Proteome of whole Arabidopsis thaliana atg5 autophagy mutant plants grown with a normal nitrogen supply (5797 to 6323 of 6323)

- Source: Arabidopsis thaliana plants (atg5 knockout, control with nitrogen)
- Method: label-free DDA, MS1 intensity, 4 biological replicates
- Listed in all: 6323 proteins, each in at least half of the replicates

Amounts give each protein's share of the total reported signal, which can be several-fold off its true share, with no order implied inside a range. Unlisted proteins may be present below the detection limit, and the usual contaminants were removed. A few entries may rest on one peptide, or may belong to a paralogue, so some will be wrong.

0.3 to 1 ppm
gene_name,protein
ABCB2,ABC transporter B family member 2
ABCI19,ABC transporter I family member 19
AE7,Protein AE7
APT2,Adenine phosphoribosyltransferase 2
ARD1,Acireductone dioxygenase 1
ARID3,AT-rich interactive domain-containing protein 3
At1g04290,(thale cress) hypothetical protein
At1g05430,Uncharacterized protein At1g05430
At1g08050,T6D22.13
At1g08125,S-adenosyl-L-methionine-dependent methyltransferases superfamily protein
At1g20770,Vacuolar ATPase assembly protein VMA22
At1g24300,GYF domain-containing protein
AT1G24560.1,"PLANT-UNIQUE RAB5 EFFECTOR 2, modified transport to the vacuole 9"
At1g27430,GYF domain-containing protein
At1g29060,Bet1-like protein At1g29060
At1g30130,At1g30130
AT1G48620.1,high mobility group A5
AT1G49400.1,embryo defective 1129
At1g55830,(thale cress) hypothetical protein
At1g56140,Probable LRR receptor-like serine/threonine-protein kinase At1g56140
At1g66590,"cytochrome c oxidase 19-1, Cytochrome c oxidase 19, A. THALIANA CYTOCHROME C OXIDASE 19-1"
At2g14835,Expressed protein
At2g21440,Expressed protein
At2g25240,Serpin-Z10
At2g27900,AT2G27900 protein
At2g34750,RNA polymerase I specific transcription initiation factor RRN3 protein
At2g37680,Glucose-induced degradation-like protein
At2g39420,Putative phospholipase
At2g40980,At2g40980
At2g46260,BTB/POZ domain-containing protein At2g46260
At2g46900,AT2G46900 protein
At3g01400,(thale cress) hypothetical protein
At3g05950,Germin-like protein subfamily 1 member 7
At3g08930,LIMR family protein At3g08930
At3g12860,Nucleolar protein 56
At3g13440,HemK methyltransferase
At3g15351,Uncharacterized protein
At3g20120,"cytochrome P450, family 705, subfamily A, polypeptide 21"
At3g22520,DUF7081 domain-containing protein
At3g23310,nuclear Dbf2-related 3
AT3G24560.2,RASPBERRY 3
At3g29130,KxDL motif protein
At3g44380,Water stress and hypersensitive response domain-containing protein
At3g47610,(thale cress) hypothetical protein
At3g48250,"Pentatricopeptide repeat-containing protein At3g48250, chloroplastic"
At3g55140,Pectate lyase
At3g56330,tRNA methyltransferase 1c
At3g60150,NADH dehydrogenase ubiquinone 1 alpha subcomplex assembly factor-like protein (DUF498/DUF598)
At3g62230,F-box protein At3g62230
At4g01020,"ATP-dependent RNA helicase DEAH11, chloroplastic"
At4g04180,P-loop containing nucleoside triphosphate hydrolases superfamily protein
At4g08280,Glutaredoxin-like protein
At4g10955,GDSL esterase/lipase At4g10955
At4g15380,"cytochrome P450, family 705, subfamily A, polypeptide 4"
At4g20330,Transcription initiation factor IIE subunit beta
At4g22470,DOUBLE HYBRID PROLINE-RICH PROTEIN 1
At4g25300,SRG1-like protein
At4g28703,(thale cress) hypothetical protein
At4g32610,Copper ion binding protein
At4g32680,GET1-interacting protein
At4g36080,ATM-like protein
AT5G01430.1,
At5g01670,At5g01670
At5g10780,ER membrane protein complex subunit 4
At5g11240,"Nuclear Glucose-responsive WD40 protein1, GLUCOSE HYPERSENSITIVE 40"
At5g14710,(thale cress) hypothetical protein
At5g16120,Serine aminopeptidase S33 domain-containing protein
AT5G16260.1,EARLY FLOWERING 9
At5g20200,NUCLEOPORIN 82
At5g27670,Probable histone H2A.5
At5g28040,Probable transcription factor At5g28040
At5g38020,At5g38020
At5g51840,RAB6-interacting golgin
AT5G54100.1,stomatin-like protein 2
At5g59410,At5g59410
At5g61450,P-loop containing nucleoside triphosphate hydrolases superfamily protein
At5g63260,Zinc finger CCCH domain-containing protein 67
At5g64500,Probable sphingolipid transporter spinster homolog 2
At5g66675,UPF0496 protein At5g66675
BCHB,BEACH domain-containing protein B
BI-1,Bax inhibitor 1
CCaP3,Cytosolic calcium-binding protein 3
CDS2,Phosphatidate cytidylyltransferase 2
CFM2,"CRM-domain containing factor CFM2, chloroplastic"
CID10,Polyadenylate-binding protein-interacting protein 10
CRSP,CO(2)-response secreted protease
CYP705A22,Cytochrome P450 705A22
CYP79F2,Hexahomomethionine N-hydroxylase
CYP95,Peptidyl-prolyl cis-trans isomerase CYP95
DLO1,Protein DMR6-LIKE OXYGENASE 1
DTX16,Protein DETOXIFICATION 16
FCLY,Farnesylcysteine lyase
FDM1,Factor of DNA methylation 1
FKBP65,Peptidyl-prolyl cis-trans isomerase FKBP65
FTSHI1,"Probable inactive ATP-dependent zinc metalloprotease FTSHI 1, chloroplastic"
GASA7,Gibberellin-regulated protein 7
GLP9,Germin-like protein subfamily 1 member 8
GPDHC1,"Glycerol-3-phosphate dehydrogenase [NAD(+)] GPDHC1, cytosolic"
GRP3,Glycine-rich protein 3
GSH3,Probable glutamate dehydrogenase 3
HRD1B,ERAD-associated E3 ubiquitin-protein ligase HRD1B
INVH,"Probable alkaline/neutral invertase A, chloroplastic"
IWS1,Protein IWS1 homolog 1
KIN12,SNF1-related protein kinase catalytic subunit alpha KIN12
LRX4,Leucine-rich repeat extensin-like protein 4
LRX5,Leucine-rich repeat extensin-like protein 5
MAX2,F-box protein MAX2
MED27,Mediator of RNA polymerase II transcription subunit 27
NPF8.1,Protein NRT1/ PTR FAMILY 8.1
NSL1,MACPF domain-containing protein NSL1
P4H1,Prolyl 4-hydroxylase 1
PAT1H1,Protein PAT1 homolog 1
PATL5,Patellin-5
PCH2,Pachytene checkpoint protein 2 homolog
PHOT2,Phototropin-2
PLA1,Phospholipase A I
PME51,Probable pectinesterase/pectinesterase inhibitor 51
PNSB2,"Photosynthetic NDH subunit of subcomplex B 2, chloroplastic"
PTEN2B,"Phosphatidylinositol 3,4,5-trisphosphate 3-phosphatase and protein-tyrosine-phosphatase PTEN2B"
PUB14,U-box domain-containing protein 14
RBL12,"RHOMBOID-like protein 12, mitochondrial"
RDL5,Probable cysteine protease RDL5
REIL2,Cytoplasmic 60S subunit biogenesis factor REI1 homolog 2
RNL,tRNA ligase 1
RPOT1,"DNA-directed RNA polymerase 1, mitochondrial"
S40-7,Protein S40-7
SCPL4,Serine carboxypeptidase-like 4
SF1,Splicing factor-like protein 1
SMC3,Structural maintenance of chromosomes protein 3
SNX2B,Sorting nexin 2B
TADA,"tRNA(adenine(34)) deaminase, chloroplastic"
THIM,Hydroxyethylthiazole kinase
THO6,THO complex subunit 6
TMK1,Receptor protein kinase TMK1
TOM2A,Tobamovirus multiplication protein 2A
TPR4,Topless-related protein 4
UBP8,Ubiquitin carboxyl-terminal hydrolase 8
UXT3,UDP-xylose transporter 3
VP22-1,Vacuolar protein sorting-associated protein 22 homolog 1
VPS34,Phosphatidylinositol 3-kinase VPS34

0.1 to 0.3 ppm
gene,name
AAA1,Katanin p60 ATPase-containing subunit A1
ABCB6,ABC transporter B family member 6
ABCC1,ABC transporter C family member 1
ABCC4,ABC transporter C family member 4
ABCD1,ABC transporter D family member 1
AFPH2,AFP homolog 2
AGD3,ADP-ribosylation factor GTPase-activating protein AGD3
AHL24,AT-hook motif nuclear-localized protein 24
AL3,PHD finger protein ALFIN-LIKE 3
AN,C-terminal binding protein AN
APK2,"Adenylyl-sulfate kinase 2, chloroplastic"
APY1,Apyrase 1
ASHR2,Histone-lysine N-methyltransferase ASHR2
At1g01930,Uncharacterized protein At1g01930
At1g08160,Uncharacterized protein At1g08160
At1g10095,Protein prenylyltransferase superfamily protein
At1g15670,F-box/kelch-repeat protein At1g15670
At1g16445,"tRNA (mnm(5)s(2)U34)-methyltransferase, chloroplastic"
At1g19600,At1g19600
At1g19680,RING-type domain-containing protein
At1g26170,ARM repeat superfamily protein
At1g26690,Transmembrane emp24 domain-containing protein p24delta9
At1g29700,(thale cress) hypothetical protein
At1g50575,(thale cress) hypothetical protein
At1g52740,Probable histone H2A variant 3
At1g53345,DHHA1 domain protein
At1g53440,Probable LRR receptor-like serine/threonine-protein kinase At1g53440
At1g54530,EF-hand domain-containing protein
At1g63810,Nucleolar protein
At1g64500,F1N19.7
At1g65570,Pectin lyase-like superfamily protein
At1g70190,F20P5.9 protein
AT1G70480.2,
At1g73090,Uncharacterized protein At1g73090
At1g74240,Mitochondrial substrate carrier family protein
At1g77480,Aspartic proteinase Asp1
At1g77530,O-methyltransferase family protein
AT1G80210.1,BRCA1/BRCA2-containing complex 36 homolog A
At2g03690,"Ubiquinone biosynthesis protein COQ4 homolog, mitochondrial"
At2g12550,homolog of human NUB1
At2g15270,PRKR-interacting protein 1
At2g17695,UPF0548 protein At2g17695
At2g20330,overly zinc sensitive3
At2g25760,"MUT9P-LIKE-KINASE 3, Arabidopsis EL1-like 1, Photoregulatory Protein Kinase 4"
At2g29260,"Tropinone reductase homolog At2g29260, chloroplastic"
At2g32380,At2g32380
At2g34300,Probable methyltransferase PMT25
At2g35900,Mal d 1-associated protein
At2g37050,Salt Induced Malectin-like domain-containing Protein1
At2g39650,At2g39650
At3g01920,Threonylcarbamoyl-AMP synthase
At3g04010,"glucan endo-1,3-beta-D-glucosidase"
At3g04500,(thale cress) hypothetical protein
At3g05500,REF/SRPP-like protein At3g05500
At3g11560,Uncharacterized protein At3g11560
At3g11620,Alpha/beta-Hydrolases superfamily protein
At3g12650,Transmembrane protein
At3g17520,Late embryogenesis abundant protein (LEA) family protein
At3g19650,At3g19650
AT3G20960.2,"cytochrome P450, family 705, subfamily A, polypeptide 33"
At3g21290,CONSTITUTIVE ALTERATIONS IN THE SMALL RNAS PATHWAYS9
At3g28550,extensin 16
At3g28720,(thale cress) hypothetical protein
At3g29240,AT3g29240/MXO21_9
At3g46920,Protein kinase superfamily protein with octicosapeptide/Phox/Bem1p domain
AT3G48050.1,'shuttle' in chinese
At3g53040,Late embryogenesis abundant protein At3g53040
At3g57930,(thale cress) hypothetical protein
At3g62140,FAM192A/Fyv6 N-terminal domain-containing protein
At4g02290,Endoglucanase 17
At4g07820,(thale cress) hypothetical protein
At4g11270,Uncharacterized protein At4g11270
At4g13550,HEAT INDUCIBLE LIPASE1
At4g14370,Disease resistance protein
AT4G16330.2,
At4g23540,ARM repeat superfamily protein
At4g24100,Protein kinase domain-containing protein
At4g28300,Formin-like protein (DUF1421)
At4g28780,GDSL esterase/lipase At4g28780
At4g30990,ARM repeat superfamily protein
AT4G36090.3,
At5g03610,GDSL esterase/lipase At5g03610
At5g05360,At5g05360
At5g10740,Probable protein phosphatase 2C 69
At5g15640,Mitochondrial substrate carrier family protein
At5g15760,Small ribosomal subunit protein cS23y
AT5G17440.1,LETHAL UNLESS CBC 7 B
At5g19130,GPI transamidase component family protein / Gaa1-like family protein
At5g22100,Probable RNA 3'-terminal phosphate cyclase-like protein
At5g24810,ABC1 family protein
At5g25080,Nuclear nucleic acid-binding protein C1D
AT5G35690.1,Wss1/SPRTN type repair protease B
At5g35735,Cytochrome b561 and DOMON domain-containing protein At5g35735
AT5G38380.1,
At5g38990,Probable receptor-like protein kinase At5g38990
At5g39120,Germin-like protein subfamily 1 member 15
At5g40190,RNA ligase/cyclic nucleotide phosphodiesterase family protein
At5g45210,Disease resistance protein (TIR-NBS-LRR class) family
At5g49945,Uncharacterized protein At5g49945
At5g50840,Alpha-taxilin-like protein
At5g51510,(thale cress) hypothetical protein
At5g53180,Polypyrimidine tract-binding protein homolog 2
At5g53860,"ANGULATA 7, EMBRYO DEFECTIVE 2737, EMBRYO DEFECTIVE 64"
At5g55125,Ribosomal protein L31
At5g56450,"Probable ADP,ATP carrier protein At5g56450"
At5g58770,Dehydrodolichyl diphosphate synthase 2
At5g59530,1-aminocyclopropane-1-carboxylate oxidase homolog 11
At5g61530,Uncharacterized Rho GTPase-activating protein At5g61530
At5g66950,Uncharacterized protein At5g66950
At5g67200,Probable inactive receptor kinase At5g67200
ATG2,Autophagy-related protein 2
AUG2,AUGMIN subunit 2
AUG7,AUGMIN subunit 7
BAT1,Brassinosteroid-related acyltransferase 1
BGLU10,Beta-glucosidase 10
BRIZ1,BRAP2 RING ZnF UBP domain-containing protein 1
BZIP18,bZIP transcription factor 18
CALS2,Callose synthase 2
CCR4-6,Carbon catabolite repressor protein 4 homolog 6
CHR24,Protein CHROMATIN REMODELING 24
CKL7,Casein kinase 1-like protein 7
CLC-C,Chloride channel protein CLC-c
CPN60A2,"Chaperonin 60 subunit alpha 2, chloroplastic"
CRS2A,"Chloroplastic group IIB intron splicing facilitator CRS2-A, chloroplastic"
CSLA2,Glucomannan 4-beta-mannosyltransferase 2
CSU2,Protein COP1 SUPPRESSOR 2
CUL3B,Cullin-3B
CYP81D1,Cytochrome P450 81D1
DEK2,DEK domain-containing chromatin-associated protein 2
DGS1,"Protein DGS1, mitochondrial"
ECT4,YTH domain-containing protein ECT4
EGY1,"Probable zinc metalloprotease EGY1, chloroplastic"
EGY2,"Probable zinc metalloprotease EGY2, chloroplastic"
ENODL9,Early nodulin-like protein 9
EULS3,Ricin B-like lectin EULS3
EXPA13,Expansin-A13
FAX6,Protein FATTY ACID EXPORT 6
GAD5,Glutamate decarboxylase 5
GCN2,eIF-2-alpha kinase GCN2
GLC,Acyltransferase GLAUCE
GNTI,"Alpha-1,3-mannosyl-glycoprotein 2-beta-N-acetylglucosaminyltransferase"
GPX5,Probable glutathione peroxidase 5
GTE4,Transcription factor GTE4
GYRBC,"DNA gyrase subunit B, chloroplastic"
HAB1,Protein phosphatase 2C 16
HIPL2,HIPL2 protein
HSR4,Protein HYPER-SENSITIVITY-RELATED 4
IAR1,IAA-alanine resistance protein 1
JAL9,Jacalin-related lectin 9
JMJ31,Lysine-specific demethylase JMJ31
KIN13A,Kinesin-like protein KIN-13A
KLCR2,Protein KINESIN LIGHT CHAIN-RELATED 2
LDL1,Lysine-specific histone demethylase 1 homolog 1
LRX3,Leucine-rich repeat extensin-like protein 3
LTPG2,Non-specific lipid transfer protein GPI-anchored 2
MBF1B,Multiprotein-bridging factor 1b
MDN1,Midasin
MED13,Mediator of RNA polymerase II transcription subunit 13
MES17,Methylesterase 17
MFL1,"Protein MITOFERRINLIKE 1, chloroplastic"
MKP1,Protein-tyrosine-phosphatase MKP1
MMS19,MMS19 nucleotide excision repair protein homolog
MNS1,"Mannosyl-oligosaccharide 1,2-alpha-mannosidase MNS1"
MOS1,Protein MODIFIER OF SNC1 1
MSI3,WD-40 repeat-containing protein MSI3
MTP1,Metal tolerance protein 1
NEK5,Serine/threonine-protein kinase Nek5
NGA2,B3 domain-containing transcription factor NGA2
NOA1,"NO-associated protein 1, chloroplastic/mitochondrial"
NOC3,Nucleolar complex-associated protein 3
NPC1,Non-specific phospholipase C1
NUP107,Nuclear pore complex protein NUP107
NUP133,Nuclear pore complex protein NUP133
NUP43,Nuclear pore complex protein NUP43
OCP3,Protein OVEREXPRESSOR OF CATIONIC PEROXIDASE 3
OSB2,"Protein OSB2, chloroplastic"
OSCA1,Hyperosmolality-gated Ca2+ permeable channel 1.1
OSCA1.8,Hyperosmolality-gated Ca2+ permeable channel 1.8
OXA1L,Mitochondrial inner membrane protein OXA1-like
PARG2,Probable poly(ADP-ribose) glycohydrolase 2
PCMP-E27,Pentatricopeptide repeat-containing protein At3g29230
PCMP-E95,"Pentatricopeptide repeat-containing protein At3g22150, chloroplastic"
PCMP-H18,"Pentatricopeptide repeat-containing protein At1g09410, mitochondrial"
PDC3,Pyruvate decarboxylase 3
PFK3,ATP-dependent 6-phosphofructokinase 3
PIN3,Auxin efflux carrier component 3
PLM,Protein PHLOEM UNLOADING MODULATOR
PME25,Probable pectinesterase/pectinesterase inhibitor 25
PNC2,Peroxisomal adenine nucleotide carrier 2
POLD1,DNA polymerase delta catalytic subunit
PRA1A2,PRA1 family protein A2
PUB48,U-box domain-containing protein 48
PUX9,Plant UBX domain-containing protein 9
PVA22,Vesicle-associated protein 2-2
QQT1,GPN-loop GTPase QQT1
QUA2,Probable pectin methyltransferase QUA2
RABF2A,Ras-related protein RABF2a
RAP74,Transcription initiation factor IIF subunit alpha
RBM25,RNA-binding motif protein 25
RBP47C',Polyadenylate-binding protein RBP47C'
RDL2,Probable cysteine protease RDL2
RH10,DEAD-box ATP-dependent RNA helicase 10
RH18,DEAD-box ATP-dependent RNA helicase 18
RIBF2,"FAD synthetase 2, chloroplastic"
RMR4,"Receptor homology region, transmembrane domain- and RING domain-containing protein 4"
RPP2C,Large ribosomal subunit protein P2x
RST1,Protein RST1
RUB2,Ubiquitin-NEDD8-like protein RUB2
RZ1B,Glycine-rich RNA-binding protein RZ1B
SBT1.2,Subtilisin-like protease SBT1.2
SCL13,Scarecrow-like protein 13
SEOB,Protein SIEVE ELEMENT OCCLUSION B
SIS8,Probable serine/threonine-protein kinase SIS8
SKIP17,F-box protein SKIP17
SMG7,Nonsense-mediated mRNA decay factor SMG7
SNAT2,"GCN5-related N-acetyltransferase 1, chloroplastic"
TAF4B,Transcription initiation factor TFIID subunit 4b
TAF5,Transcription initiation factor TFIID subunit 5
TAF6,Transcription initiation factor TFIID subunit 6
TFIIA-S,Transcription initiation factor IIA subunit 2
THO1,THO complex subunit 1
TOR1,Microtubule-associated protein TORTIFOLIA1
TYW1,S-adenosyl-L-methionine-dependent tRNA 4-demethylwyosine synthase
UBC14,Ubiquitin-conjugating enzyme E2 14
UEV1A,Ubiquitin-conjugating enzyme E2 variant 1A
UTR3,UDP-galactose/UDP-glucose transporter 3
VLN1,Villin-1
XTH31,Xyloglucan endotransglucosylase/hydrolase protein 31

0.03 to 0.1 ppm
gene,protein_name
ABCB29,"ABC transporter B family member 29, chloroplastic"
ADT1,"Arogenate dehydratase/prephenate dehydratase 1, chloroplastic"
AEL1,Protein AE7-like 1
AHL23,AT-hook motif nuclear-localized protein 23
APC1,Anaphase-promoting complex subunit 1
APX6,Putative L-ascorbate peroxidase 6
APY2,Apyrase 2
At1g05150,Uncharacterized TPR repeat-containing protein At1g05150
At1g07020,Uncharacterized protein At1g07020
AT1G14130.1,DIOXYGENASE FOR AUXIN OXIDATION 1
At1g14300,Protein HGH1 homolog
At1g17330,cyclic nucleotidedependent phosphodiesterase 1
At1g27435,Uncharacterized protein
At1g32730,Electron carrier/iron ion-binding protein
At1g45150,"Alpha-1,6-mannosyl-glycoprotein 2-beta-N-acetylglucosaminyltransferase"
At1g58110,Basic-leucine zipper (BZIP) transcription factor family protein
At1g61730,Probable transcription factor At1g61730
At1g72090,Threonylcarbamoyladenosine tRNA methylthiotransferase
At1g74280,Alpha/beta-Hydrolases superfamily protein
At1g75190,Uncharacterized protein
At1g75560,CCHC-type domain-containing protein
At1g79270,evolutionarily conserved C-terminal region 8
At2g05260,(thale cress) hypothetical protein
At2g15240,At2g15240/F15A23.2
At2g19385,At2g19385
At2g20560,DNAJ protein
At2g22795,Uncharacterized protein
At2g23940,Transmembrane protein
At2g28490,Vicilin-like seed storage protein At2g28490
At2g44510,Protein BCCIP homolog
At2g45250,Uncharacterized protein At2g45250
At2g45260,"constitutively stressed 1, CHIQUITA1"
At3g12130,Zinc finger CCCH domain-containing protein 36
At3g17160,At3g17160
AT3G19780.1,
At3g28270,UPF0496 protein At3g28270
At3g51580,(thale cress) hypothetical protein
At3g55600,At3g55600
AT4G00800.1,vacuolar protein sorting 8
At4g01000,At4g01000
At4g09580,Uncharacterized membrane protein At4g09580
At4g26620,Sucrase-like protein
At4g39470,AT4g39470/F23K16_100
At5g03440,(thale cress) hypothetical protein
At5g10910,Chloroplast MraW-Like
At5g18470,Bulb-type lectin domain-containing protein
At5g27430,Signal peptidase complex subunit 3B
At5g47940,40S ribosomal protein S27
AT5G51410.5,LETHAL UNLESS CBC 7 RL
At5g60170,RNA binding (RRM/RBD/RNP motifs) family protein
At5g63280,(thale cress) hypothetical protein
ATG18H,Autophagy-related protein 18h
BET11,Bet1-like SNARE 1-1
BET12,Bet1-like SNARE 1-2
BHLH81,Transcription factor bHLH81
BTS,Zinc finger protein BRUTUS
CERK1,Chitin elicitor receptor kinase 1
CMT2,DNA (cytosine-5)-methyltransferase CMT2
CPK12,Calcium-dependent protein kinase 12
CRD,12S seed storage protein CRD
DCP2,mRNA-decapping enzyme subunit 2
DDR4,DDT domain-containing protein DDR4
EMB1674,Protein EMBRYO DEFECTIVE 1674
FBN5,"Fibrillin-5, chloroplastic"
FC2,"Ferrochelatase-2, chloroplastic"
FRS3,Protein FAR1-RELATED SEQUENCE 3
GA2,"Ent-kaur-16-ene synthase, chloroplastic"
GFA2,"Chaperone protein dnaJ GFA2, mitochondrial"
GI,Protein GIGANTEA
HAG1,Histone acetyltransferase GCN5
HMA1,"Probable cadmium/zinc-transporting ATPase HMA1, chloroplastic"
HOS1,E3 ubiquitin-protein ligase HOS1
LTPG13,Non-specific lipid transfer protein GPI-anchored 13
MED12,Mediator of RNA polymerase II transcription subunit 12
MED33B,Mediator of RNA polymerase II transcription subunit 33B
MKK3,Mitogen-activated protein kinase kinase 3
MSSP2,Monosaccharide-sensing protein 2
NERD,Zinc finger CCCH domain-containing protein 19
NFYB2,Nuclear transcription factor Y subunit B-2
NPF8.3,Protein NRT1/ PTR FAMILY 8.3
NRPB9B,"DNA-directed RNA polymerases II, IV and V subunit 9B"
NSRA,Nuclear speckle RNA-binding protein A
PAT07,Probable protein S-acyltransferase 7
PCMP-E63,"Pentatricopeptide repeat-containing protein At1g53600, mitochondrial"
PDLP3,Plasmodesmata-located protein 3
PERK8,Proline-rich receptor-like protein kinase PERK8
PEX11B,Peroxisomal membrane protein 11B
PIRL1,Plant intracellular Ras-group-related LRR protein 1
PME16,Probable pectinesterase/pectinesterase inhibitor 16
PSI1,Protein PSK SIMULATOR 1
PUP18,Probable purine permease 18
PXG3,Probable peroxygenase 3
QCT,Glutaminyl-peptide cyclotransferase
RABA5E,Ras-related protein RABA5e
RDM16,Protein RDM16
RER1A,Protein RER1A
RH40,DEAD-box ATP-dependent RNA helicase 40
RLT2,Homeobox-DDT domain protein RLT2
RPS26A,Small ribosomal subunit protein eS26y
SDN3,Small RNA degrading nuclease 3
SPP1,Probable sucrose-phosphatase 1
SR45,Serine/arginine-rich splicing factor SR45
TCP8,Transcription factor TCP8
THO7B,THO complex subunit 7B
TIC,Protein TIME FOR COFFEE
TRZ3,"tRNase Z TRZ3, mitochondrial"
UGT72E2,UDP-glycosyltransferase 72E2
UGT72E3,UDP-glycosyltransferase 72E3
WIT1,WPP domain-interacting tail-anchored protein 1
WRKY1,WRKY transcription factor 1
XRN3,5'-3' exoribonuclease 3

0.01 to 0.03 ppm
gene,protein_name
ARP,"DNA-(apurinic or apyrimidinic site) endonuclease, chloroplastic"
ARS1,Protein ABA AND ROS SENSITIVE 1
At1g01770,Propionyl-CoA carboxylase
At1g13130,At1g13130
At1g48430,AT1G48430 protein
At2g40070,Basic Proline-rich Protein 1
At3g01660,At3g01660
At3g13940,DNA binding / DNA-directed RNA polymerase
At3g23540,Serine aminopeptidase S33 domain-containing protein
At3g26100,RCC1-like domain-containing protein
At3g58590,Pentatricopeptide repeat-containing protein At3g58590
At4g30100,P-loop containing nucleoside triphosphate hydrolases superfamily protein
At5g09480,Uncharacterized protein
At5g15030,Paired amphipathic helix (PAH2) superfamily protein
At5g18640,Alpha/beta-Hydrolases superfamily protein
At5g48380,Probably inactive leucine-rich repeat receptor-like protein kinase At5g48380
C50,Chaperone protein dnaJ 50
CASP3,Casparian strip membrane protein 3
DF1,Trihelix transcription factor DF1
DRB2,Double-stranded RNA-binding protein 2
ENSEMBL:ENSBTAP00000034412,(Bos taurus) similar to C4b-binding protein alpha chain
IQD14,Protein IQ-DOMAIN 14
LWD1,WD repeat-containing protein LWD1
MT3,Metallothionein-like protein 3
ndhS,"NAD(P)H-quinone oxidoreductase subunit S, chloroplastic"
NPF4.6,Protein NRT1/ PTR FAMILY 4.6
NPSN11,Novel plant SNARE 11
OFUT15,O-fucosyltransferase 15
PAPS4,Nuclear poly(A) polymerase 4
PCN,WD repeat-containing protein PCN
POLIA,"DNA polymerase I A, chloroplastic/mitochondrial"
RCF3,RNA-binding KH domain-containing protein RCF3
SCPL21,Serine carboxypeptidase-like 21
TAF15,Transcription initiation factor TFIID subunit 15
VIP5,Protein RTF1 homolog
XRCC1,DNA-repair protein XRCC1

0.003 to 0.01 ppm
gene_or_accession,protein_name
ABCB7,ABC transporter B family member 7
ALKBH1C,DNA N(6)-methyladenine demethylase ALKBH1C
At1g47970,At1g47970
AT5G41540.1,
At5g52882,AT5G52882 protein
EREL1,PX domain-containing protein EREL1
HSP23.5,"23.5 kDa heat shock protein, mitochondrial"
SAC3B,SAC3 family protein B
SCPL3,Serine carboxypeptidase-like 3
WAVE5,Scar-like domain-containing protein WAVE 5

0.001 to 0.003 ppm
symbol,name
KIN7K,"Kinesin-like protein KIN-7K, chloroplastic"

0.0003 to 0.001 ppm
gene_name,protein_name
LOG2,Probable E3 ubiquitin-protein ligase LOG2